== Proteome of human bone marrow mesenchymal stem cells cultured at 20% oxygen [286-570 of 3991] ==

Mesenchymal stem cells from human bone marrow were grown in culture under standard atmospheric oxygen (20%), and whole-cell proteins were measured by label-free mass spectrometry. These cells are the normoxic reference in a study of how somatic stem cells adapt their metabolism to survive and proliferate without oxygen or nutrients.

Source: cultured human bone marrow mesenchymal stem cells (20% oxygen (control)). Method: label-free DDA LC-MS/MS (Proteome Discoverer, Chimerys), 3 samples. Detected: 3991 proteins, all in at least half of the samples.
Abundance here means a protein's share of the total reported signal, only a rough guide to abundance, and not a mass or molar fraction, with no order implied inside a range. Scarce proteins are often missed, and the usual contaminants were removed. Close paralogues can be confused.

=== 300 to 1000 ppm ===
ATP-binding cassette sub-family B member 6 (ABCB6) [Q9NP58]; 3-ketoacyl-CoA thiolase, mitochondrial (ACAA2) [P42765]; Very long-chain specific acyl-CoA dehydrogenase, mitochondrial (ACADVL) [P49748]; Acetyl-CoA acetyltransferase, mitochondrial (ACAT1) [P24752]; Apoptotic chromatin condensation inducer in the nucleus (ACIN1) [Q9UKV3]; Aconitate hydratase, mitochondrial (ACO2) [Q99798]; Acyl-coenzyme A thioesterase 9, mitochondrial (ACOT9) [Q9Y305]; Beta-actin-like protein 2 (ACTBL2) [Q562R1].
Actin-related protein 2 (ACTR2) [P61160]; Adenosylhomocysteinase (AHCY) [P23526]; Adenylate kinase isoenzyme 1 (AK1) [P00568]; Delta-1-pyrroline-5-carboxylate synthase (ALDH18A1) [P54886]; Aldehyde dehydrogenase X, mitochondrial (ALDH1B1) [P30837]; Alpha-aminoadipic semialdehyde dehydrogenase (ALDH7A1) [P49419]; 4-trimethylaminobutyraldehyde dehydrogenase (ALDH9A1) [P49189]; Annexin A11 (ANXA11) [P50995].
AP-2 complex subunit beta (AP2B1) [P63010]; DCC-interacting protein 13-beta (APPL2) [Q8NEU8]; Coatomer subunit delta (ARCN1) [P48444]; Rho GTPase-activating protein 1 (ARHGAP1) [Q07960]; Actin-related protein 2/3 complex subunit 1B (ARPC1B) [O15143]; Actin-related protein 2/3 complex subunit 2 (ARPC2) [O15144]; Actin-related protein 2/3 complex subunit 5 (ARPC5) [O15511]; ATP synthase F(1) complex subunit gamma, mitochondrial (ATP5F1C) [P36542].
ATP synthase peripheral stalk subunit OSCP, mitochondrial (ATP5PO) [P48047]; V-type proton ATPase catalytic subunit A (ATP6V1A) [P38606]; V-type proton ATPase subunit B, brain isoform (ATP6V1B2) [P21281]; B-cell receptor-associated protein 31 (BCAP31) [P51572]; eIF5-mimic protein 2 (BZW1) [Q7L1Q6]; Cullin-associated NEDD8-dissociated protein 1 (CAND1) [Q86VP6]; Calpain small subunit 1 (CAPNS1) [P04632]; Caveolae-associated protein 3 (CAVIN3) [Q969G5].
Coiled-coil domain-containing protein 18 (CCDC18) [Q5T9S5]; CD44 antigen (CD44) [P16070]; Hsp90 co-chaperone Cdc37 (CDC37) [Q16543]; Centrosomal protein of 170 kDa (CEP170) [Q5SW79]; Cytosolic non-specific dipeptidase (CNDP2) [Q96KP4]; Calponin-2 (CNN2) [Q99439]; Calponin-3 (CNN3) [Q15417]; Collagen alpha-1(V) chain (COL5A1) [P20908].
Coatomer subunit gamma-2 (COPG2) [Q9UBF2]; Catenin alpha-1 (CTNNA1) [P35221]; Catenin delta-1 (CTNND1) [O60716]; Aspartate--tRNA ligase, cytoplasmic (DARS1) [P14868]; Drebrin (DBN1) [Q16643]; Drebrin-like protein (DBNL) [Q9UJU6]; Dynactin subunit 1 (DCTN1) [Q14203]; Dynactin subunit 2 (DCTN2) [Q13561].
DNA damage-binding protein 1 (DDB1) [Q16531]; Probable ATP-dependent RNA helicase DDX5 (DDX5) [P17844]; 2,4-dienoyl-CoA reductase [(3E)-enoyl-CoA-producing], mitochondrial (DECR1) [Q16698]; Dihydrolipoyl dehydrogenase, mitochondrial (DLD) [P09622]; Dihydrolipoyllysine-residue succinyltransferase component of 2-oxoglutarate dehydrogenase complex, mitochondrial (DLST) [P36957]; Dynamin-1-like protein (DNM1L) [O00429]; Dihydropyrimidinase-related protein 3 (DPYSL3) [Q14195]; Desmoplakin (DSP) [P15924].
Endothelin-converting enzyme 1 (ECE1) [P42892]; Proteasome adapter and scaffold protein ECM29 (ECPAS) [Q5VYK3]; Eukaryotic translation initiation factor 2 subunit 1 (EIF2S1) [P05198]; Eukaryotic translation initiation factor 2 subunit 3 (EIF2S3) [P41091]; Eukaryotic translation initiation factor 3 subunit E (EIF3E) [P60228]; Eukaryotic translation initiation factor 3 subunit L (EIF3L) [Q9Y262]; Eukaryotic translation initiation factor 4 gamma 1 (EIF4G1) [Q04637]; Eukaryotic translation initiation factor 5A-1 (EIF5A) [P63241].
Epoxide hydrolase 1 (EPHX1) [P07099]; Endoplasmic reticulum resident protein 29 (ERP29) [P30040]; Electron transfer flavoprotein subunit beta (ETFB) [P38117]; Protein FAM3C (FAM3C) [Q92520]; Phenylalanine--tRNA ligase beta subunit (FARSB) [Q9NSD9]; Fermitin family homolog 2 (FERMT2) [Q96AC1]; Fumarate hydratase, mitochondrial (FH) [P07954]; Peptidyl-prolyl cis-trans isomerase FKBP9 (FKBP9) [O95302].
Protein farnesyltransferase/geranylgeranyltransferase type-1 subunit alpha (FNTA) [P49354]; RNA-binding protein FXR1 (FXR1) [P51114]; 1,4-alpha-glucan-branching enzyme (GBE1) [Q04446]; Glutaminase kidney isoform, mitochondrial (GLS) [O94925]; Guanine nucleotide-binding protein G(s) subunit alpha isoforms XLas (GNAS) [Q5JWF2]; Aspartate aminotransferase, mitochondrial (GOT2) [P00505]; Glutathione S-transferase omega-1 (GSTO1) [P78417]; Histone H1.5 (H1-5) [P16401].
Histone H2A type 1-C (H2AC6) [Q93077]; Histone H3-7 (H3-7) [Q5TEC6]; Trifunctional enzyme subunit beta, mitochondrial (HADHB) [P55084]; Histidine--tRNA ligase, cytoplasmic (HARS1) [P12081]; Beta-hexosaminidase subunit beta (HEXB) [P07686]; HLA class I histocompatibility antigen, A alpha chain (HLA-A) [P04439]; High mobility group protein B1 (HMGB1) [P09429]; Heterogeneous nuclear ribonucleoprotein A1 (HNRNPA1) [P09651].
Heterogeneous nuclear ribonucleoprotein A3 (HNRNPA3) [P51991]; Heterogeneous nuclear ribonucleoproteins C1/C2 (HNRNPC) [P07910]; Heterogeneous nuclear ribonucleoprotein D0 (HNRNPD) [Q14103]; Heterogeneous nuclear ribonucleoprotein M (HNRNPM) [P52272]; Heterogeneous nuclear ribonucleoprotein R (HNRNPR) [O43390]; Protein Hook homolog 3 (HOOK3) [Q86VS8]; 10 kDa heat shock protein, mitochondrial (HSPE1) [P61604]; Isocitrate dehydrogenase [NADP] cytoplasmic (IDH1) [O75874].
Interleukin enhancer-binding factor 2 (ILF2) [Q12905]; Interleukin enhancer-binding factor 3 (ILF3) [Q12906]; Scaffold protein ILK (ILK) [Q13418]; MICOS complex subunit MIC60 (IMMT) [Q16891]; Inosine-5'-monophosphate dehydrogenase 2 (IMPDH2) [P12268]; Integrin alpha-V (ITGAV) [P06756]; BTB/POZ domain-containing protein KCTD12 (KCTD12) [Q96CX2]; Far upstream element-binding protein 2 (KHSRP) [Q92945].
Kinectin (KTN1) [Q86UP2]; Cytosol aminopeptidase (LAP3) [P28838]; Protein ERGIC-53 (LMAN1) [P49257]; Lamin-B1 (LMNB1) [P20700]; LIM domain only protein 7 (LMO7) [Q8WWI1]; Microtubule-associated protein 4 (MAP4) [P27816]; S-adenosylmethionine synthase isoform type-2 (MAT2A) [P31153]; Matrin-3 (MATR3) [P43243].
DNA replication licensing factor MCM6 (MCM6) [Q14566]; Malate dehydrogenase, cytoplasmic (MDH1) [P40925]; Protein MEMO1 (MEMO1) [Q9Y316]; Mitochondrial intermediate peptidase (MIPEP) [Q99797]; Mannosyl-oligosaccharide glucosidase (MOGS) [Q13724]; Myeloid-derived growth factor (MYDGF) [Q969H8]; Myosin regulatory light chain 12B (MYL12B) [O14950]; Unconventional myosin-Va (MYO5A) [Q9Y4I1].
BOS complex subunit NCLN (NCLN) [Q969V3]; Nucleoside diphosphate kinase B (NME2) [P22392]; Nicotinamide N-methyltransferase (NNMT) [P40261]; NAD(P) transhydrogenase, mitochondrial (NNT) [Q13423]; Non-POU domain-containing octamer-binding protein (NONO) [Q15233]; Nuclear mitotic apparatus protein 1 (NUMA1) [Q14980]; Ornithine aminotransferase, mitochondrial (OAT) [P04181]; Prolyl 3-hydroxylase 1 (P3H1) [Q32P28].
Proliferation-associated protein 2G4 (PA2G4) [Q9UQ80]; Proliferating cell nuclear antigen (PCNA) [P12004]; PDZ and LIM domain protein 5 (PDLIM5) [Q96HC4]; Phosphatidylethanolamine-binding protein 1 (PEBP1) [P30086]; ATP-dependent 6-phosphofructokinase, liver type (PFKL) [P17858]; Phosphoglycerate mutase 1 (PGAM1) [P18669]; Phosphoglucomutase-1 (PGM1) [P36871]; Membrane-associated progesterone receptor component 1 (PGRMC1) [O00264].
Presequence protease, mitochondrial (PITRM1) [Q5JRX3]; Multifunctional procollagen lysine hydroxylase and glycosyltransferase LH3 (PLOD3) [O60568]; Mitochondrial-processing peptidase subunit alpha (PMPCA) [Q10713]; Thioredoxin-dependent peroxide reductase, mitochondrial (PRDX3) [P30048]; Peroxiredoxin-4 (PRDX4) [Q13162]; Peroxiredoxin-5, mitochondrial (PRDX5) [P30044]; cAMP-dependent protein kinase type I-alpha regulatory subunit (PRKAR1A) [P10644]; cAMP-dependent protein kinase type II-alpha regulatory subunit (PRKAR2A) [P13861].
Proteasome subunit alpha type-1 (PSMA1) [P25786]; Proteasome subunit alpha type-2 (PSMA2) [P25787]; Proteasome subunit alpha type-3 (PSMA3) [P25788]; Proteasome subunit alpha type-6 (PSMA6) [P60900]; Proteasome subunit alpha type-7 (PSMA7) [O14818]; Proteasome subunit beta type-1 (PSMB1) [P20618]; 26S proteasome regulatory subunit 4 (PSMC1) [P62191]; 26S proteasome regulatory subunit 7 (PSMC2) [P35998].
26S proteasome regulatory subunit 6A (PSMC3) [P17980]; 26S proteasome regulatory subunit 6B (PSMC4) [P43686]; 26S proteasome regulatory subunit 8 (PSMC5) [P62195]; 26S proteasome regulatory subunit 10B (PSMC6) [P62333]; 26S proteasome non-ATPase regulatory subunit 1 (PSMD1) [Q99460]; 26S proteasome non-ATPase regulatory subunit 13 (PSMD13) [Q9UNM6]; 26S proteasome non-ATPase regulatory subunit 3 (PSMD3) [O43242]; 26S proteasome non-ATPase regulatory subunit 7 (PSMD7) [P51665].
Proteasome activator complex subunit 2 (PSME2) [Q9UL46]; Glycogen phosphorylase, brain form (PYGB) [P11216]; Glutamine--tRNA ligase (QARS1) [P47897]; Ras-related protein Rab-11B (RAB11B) [Q15907]; Ras-related protein Rab-7a (RAB7A) [P51149]; Ras-related protein Rap-1b (RAP1B) [P61224]; Arginine--tRNA ligase, cytoplasmic (RARS1) [P54136]; Reticulocalbin-1 (RCN1) [Q15293].
Reticulocalbin-3 (RCN3) [Q96D15]; Ribonuclease inhibitor (RNH1) [P13489]; Rho-associated protein kinase 2 (ROCK2) [O75116]; Large ribosomal subunit protein uL16 (RPL10) [P27635]; Large ribosomal subunit protein uL5 (RPL11) [P62913]; Large ribosomal subunit protein eL14 (RPL14) [P50914]; Large ribosomal subunit protein eL19 (RPL19) [P84098]; Large ribosomal subunit protein eL22 (RPL22) [P35268].
Large ribosomal subunit protein uL14 (RPL23) [P62829]; Large ribosomal subunit protein eL27 (RPL27) [P61353]; Large ribosomal subunit protein eL28 (RPL28) [P46779]; Large ribosomal subunit protein eL32 (RPL32) [P62910]; Large ribosomal subunit protein uL29 (RPL35) [P42766]; Large ribosomal subunit protein eL33 (RPL35A) [P18077]; Large ribosomal subunit protein uL6 (RPL9) [P32969]; Small ribosomal subunit protein uS17 (RPS11) [P62280].
Small ribosomal subunit protein uS13 (RPS18) [P62269]; Small ribosomal subunit protein uS10 (RPS20) [P60866]; Small ribosomal subunit protein uS12 (RPS23) [P62266]; Small ribosomal subunit protein eS6 (RPS6) [P62753]; Ras suppressor protein 1 (RSU1) [Q15404]; RNA-splicing ligase RtcB homolog (RTCB) [Q9Y3I0]; RuvB-like 2 (RUVBL2) [Q9Y230]; Succinate dehydrogenase [ubiquinone] flavoprotein subunit, mitochondrial (SDHA) [P31040].
Septin-7 (SEPTIN7) [Q16181]; Protein SET (SET) [Q01105]; SH3 domain-binding glutamic acid-rich-like protein 3 (SH3BGRL3) [Q9H299]; Serine hydroxymethyltransferase, mitochondrial (SHMT2) [P34897]; Serine/arginine-rich splicing factor 1 (SRSF1) [Q07955]; Serine/arginine-rich splicing factor 3 (SRSF3) [P84103]; Lupus La protein (SSB) [P05455]; Hsc70-interacting protein (ST13) [P50502].
Stathmin (STMN1) [P16949]; Dolichyl-diphosphooligosaccharide--protein glycosyltransferase subunit STT3A (STT3A) [P46977]; Heterogeneous nuclear ribonucleoprotein Q (SYNCRIP) [O60506]; Transferrin receptor protein 1 (TFRC) [P02786]; Transmembrane emp24 domain-containing protein 10 (TMED10) [P49755]; Transmembrane emp24 domain-containing protein 9 (TMED9) [Q9BVK6]; Transmembrane protein 43 (TMEM43) [Q9BTV4]; Nucleoprotein TPR (TPR) [P12270].
Translationally-controlled tumor protein (TPT1) [P13693]; Transcription intermediary factor 1-beta (TRIM28) [Q13263]; Tubulin beta-4A chain (TUBB4A) [P04350]; Tubulin beta-4B chain (TUBB4B) [P68371]; Tubulin beta-6 chain (TUBB6) [Q9BUF5]; Thioredoxin (TXN) [P10599]; Thioredoxin reductase 1, cytoplasmic (TXNRD1) [Q16881]; Regulator of nonsense transcripts 2 (UPF2) [Q9HAU5].
Cytochrome b-c1 complex subunit 2, mitochondrial (UQCRC2) [P22695]; General vesicular transport factor p115 (USO1) [O60763]; Valine--tRNA ligase (VARS1) [P26640]; Synaptic vesicle membrane protein VAT-1 homolog (VAT1) [Q99536]; Vacuolar protein sorting-associated protein 35 (VPS35) [Q96QK1]; Tryptophan--tRNA ligase, cytoplasmic (WARS1) [P23381]; 14-3-3 protein beta/alpha (YWHAB) [P31946]; 14-3-3 protein gamma (YWHAG) [P61981].
14-3-3 protein theta (YWHAQ) [P27348].

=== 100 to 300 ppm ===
Aldehyde dehydrogenase, mitochondrial (ALDH2) [P05091]; AP-2 complex subunit alpha-1 (AP2A1) [O95782]; Apoptosis inhibitor 5 (API5) [Q9BZZ5]; Actin-related protein 2/3 complex subunit 3 (ARPC3) [O15145]; Atlastin-3 (ATL3) [Q6DD88]; Plasma membrane calcium-transporting ATPase 4 (ATP2B4) [P23634]; BCAS3 microtubule associated cell migration factor (BCAS3) [Q9H6U6]; Basigin (BSG) [P35613]; Macrophage-capping protein (CAPG) [P40121]; Caprin-1 (CAPRIN1) [Q14444]; Cell division control protein 42 homolog (CDC42) [P60953]; Procollagen galactosyltransferase 1 (COLGALT1) [Q8NBJ5]; Cartilage-associated protein (CRTAP) [O75718]; Catenin beta-1 (CTNNB1) [P35222]; Cytoplasmic FMR1-interacting protein 1 (CYFIP1) [Q7L576]; Probable ATP-dependent RNA helicase DDX17 (DDX17) [Q92841]; 116 kDa U5 small nuclear ribonucleoprotein component (EFTUD2) [Q15029]; Eukaryotic translation initiation factor 3 subunit I (EIF3I) [Q13347]; Endoglin (ENG) [P17813]; S-formylglutathione hydrolase (ESD) [P10768]; Extended synaptotagmin-2 (ESYT2) [A0FGR8]; Electron transfer flavoprotein subunit alpha, mitochondrial (ETFA) [P13804]; Guanine nucleotide-binding protein G(i) subunit alpha-2 (GNAI2) [P04899].
Isocitrate dehydrogenase [NADP], mitochondrial (IDH2) [P48735]; Protein Red (IK) [Q13123]; Importin-7 (IPO7) [O95373]; Importin-9 (IPO9) [Q96P70]; Laminin subunit gamma-1 (LAMC1) [P11047]; Galectin-3-binding protein (LGALS3BP) [Q08380]; Core histone macro-H2A.1 (MACROH2A1) [O75367]; Methionine--tRNA ligase, cytoplasmic (MARS1) [P56192]; Nucleobindin-1 (NUCB1) [Q02818]; Bifunctional phosphoribosylaminoimidazole carboxylase/phosphoribosylaminoimidazole succinocarboxamide synthetase (PAICS) [P22234]; Palladin (PALLD) [Q8WX93]; Bifunctional 3'-phosphoadenosine 5'-phosphosulfate synthase 2 (PAPSS2) [O95340]; Plexin-B2 (PLXNB2) [O15031]; NADPH--cytochrome P450 reductase (POR) [P16435]; Pre-mRNA-processing-splicing factor 8 (PRPF8) [Q6P2Q9]; Proteasome subunit alpha type-5 (PSMA5) [P28066]; Ras-related protein Rab-14 (RAB14) [P61106]; Ankycorbin (RAI14) [Q9P0K7]; RNA-binding motif protein, X chromosome (RBMX) [P38159]; Radixin (RDX) [P35241]; Small ribosomal subunit protein eS10 (RPS10) [P46783]; Small ribosomal subunit protein uS11 (RPS14) [P62263]; Small ribosomal subunit protein uS19 (RPS15) [P62841].
Small ribosomal subunit protein eS25 (RPS25) [P62851]; RuvB-like 1 (RUVBL1) [Q9Y265]; Serine--tRNA ligase, cytoplasmic (SARS1) [P49591]; Vesicle-trafficking protein SEC22b (SEC22B) [O75396]; Septin-11 (SEPTIN11) [Q9NVA2]; Splicing factor 3B subunit 3 (SF3B3) [Q15393]; Mitochondrial carnitine/acylcarnitine carrier protein (SLC25A20) [O43772]; U1 small nuclear ribonucleoprotein A (SNRPA) [P09012]; SPARC (SPARC) [P09486]; Proto-oncogene tyrosine-protein kinase Src (SRC) [P12931]; Signal recognition particle receptor subunit alpha (SRPRA) [P08240]; Syntaxin-4 (STX4) [Q12846]; SUN domain-containing protein 2 (SUN2) [Q9UH99]; Zinc finger protein ZPR1 (ZPR1) [O75312].